PLRG1 – Pleiotropic regulator 1 in Bos taurus [Q2KID6]

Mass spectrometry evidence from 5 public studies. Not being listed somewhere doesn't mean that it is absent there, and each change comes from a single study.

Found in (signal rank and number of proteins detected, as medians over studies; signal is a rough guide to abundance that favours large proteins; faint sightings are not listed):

- blastocyst	no. 1100 of 2300 (1 study)
- testis	no. 2200 of 4400 (1 study)
- anterior pituitary	no. 2100 of 3800 (1 study)
- myoblasts	no. 2600 of 4800 (1 study)
- arcuate nucleus	no. 2800 of 4300 (1 study)